GLS2, glutaminase 2 (liver, mitochondrial), Equus caballus [ENSECAP00000007422]

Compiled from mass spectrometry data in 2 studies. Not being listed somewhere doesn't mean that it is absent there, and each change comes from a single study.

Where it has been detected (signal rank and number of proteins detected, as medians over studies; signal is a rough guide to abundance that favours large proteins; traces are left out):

* right ventricle — #1500 of 4600 (1 study)
* left atrium — #1400 of 3800 (2 studies, 1300 to 1400)
* left ventricle — #1400 of 3600 (2 studies, 1300 to 1500)
* right atrium — #1600 of 3900 (2 studies, 1500 to 1700)